# LMNB2, Lamin B2, Bos taurus

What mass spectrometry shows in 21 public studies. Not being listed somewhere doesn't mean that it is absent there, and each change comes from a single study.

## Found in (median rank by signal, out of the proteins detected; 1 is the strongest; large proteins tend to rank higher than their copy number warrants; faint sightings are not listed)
- anterior pituitary  no. 120 of 3800 (1 study)
- arcuate nucleus  no. 190 of 4300 (1 study)
- MDBK cells  no. 230 of 3100 (1 study)
- MDBK cells (Bos taurus with Caprine alphaherpesvirus 1)  no. 230 of 3100 (1 study)
- testis  no. 310 of 4400 (1 study)
- rumen epithelium  no. 350 of 3000 (1 study)
- cumulus cells  no. 320 of 2100 (1 study)
- milk somatic cells  no. 400 of 1500 (1 study)
- blastocyst  no. 490 of 2200 (2 studies, 340 to 650)
- corpus luteum  no. 440 of 1700 (1 study)
- granulosa cells  no. 700 of 4100 (1 study)
- myoblasts  no. 1100 of 4800 (1 study)
- oocytes  no. 390 of 560 (1 study)
- skeletal muscle  no. 640 of 940 (1 study)
- embryo  no. 900 of 1700 (1 study)
- endometrial epithelial cells  no. 910 of 1700 (1 study)
- submandibular gland  no. 1900 of 3100 (1 study)
- kidney  no. 3200 of 5200 (1 study)

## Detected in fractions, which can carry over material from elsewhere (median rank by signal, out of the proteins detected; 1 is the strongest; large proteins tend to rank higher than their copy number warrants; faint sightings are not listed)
- endometrium, decellularized extracellular matrix  no. 51 of 1900 (1 study)
- oviduct, decellularized extracellular matrix  no. 120 of 2500 (1 study)
- ovarian medulla, decellularized extracellular matrix  no. 120 of 2200 (1 study)
- ovarian cortex, decellularized extracellular matrix  no. 150 of 1900 (1 study)
- heart, mitochondria  no. 710 of 3500 (1 study)

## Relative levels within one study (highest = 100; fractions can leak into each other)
- endometrium decellularized extracellular matrix 100, ovarian medulla decellularized extracellular matrix 57, oviduct decellularized extracellular matrix 52, ovarian cortex decellularized extracellular matrix 35

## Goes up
- TNFα/IL-6/sIL-6R cytokines vs untreated, in culture medium of knee articular cartilage explants from 1-2-week-old calves: 3× (n=3)
- mechanical injury vs uninjured, in culture medium of knee articular cartilage explants from 1-2-week-old calves: 5.5× (n=3)
- injury plus cytokines vs untreated, in culture medium of knee articular cartilage explants from 1-2-week-old calves: 8.9× (n=3)
- estrous cycle day >18 vs day 13-17 (regression), in corpus luteum of German Fleckvieh dairy cows: 2.9× (n=8)
- blastocyst vs 8-12 cell stage, in pools of 4 in vivo-developed embryos from Holstein donor cows: 4.6× (n=4)

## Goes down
- pregnancy month >7 vs month 1-2, in corpus luteum of German Fleckvieh dairy cows: quantified only in Pregnancy mo 1-2 (n=8)

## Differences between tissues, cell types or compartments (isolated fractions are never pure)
- endometrium vs oviduct, in Bos taurus decellularized extracellular matrix: 1.9× higher (n=10)
- ovarian cortex vs ovarian medulla, in Bos taurus decellularized extracellular matrix: 1.6× lower (n=10)